# yfmK – Uncharacterized N-acetyltransferase YfmK, Bacillus subtilis

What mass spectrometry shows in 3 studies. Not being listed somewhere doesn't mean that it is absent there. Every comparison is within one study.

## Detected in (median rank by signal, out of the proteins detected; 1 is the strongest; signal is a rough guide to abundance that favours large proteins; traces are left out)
cultured cells [no. 1200 of 2200 (1 study)]

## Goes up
Bacillus subtilis PY79 cells with clean deletion of rsbRA-rsbS and all other stressosome components | 3% ethanol (60 min) vs untreated, in stressosome deletion strain | quantified only in Deletion ethanol (n=3)
pellicle biofilm of Bacillus subtilis NCIB 3610 | 20 h vs 8 h of biofilm growth | 5.4-fold (n=3)
pellicle biofilm of Bacillus subtilis NCIB 3610 | 32 h vs 8 h of biofilm growth | 5.3-fold (n=3)

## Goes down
Bacillus subtilis cultures grown in LB medium at 37 °C | 30 min at 54 °C vs before heat shock, ymcA deletion | 2.8-fold (n=3)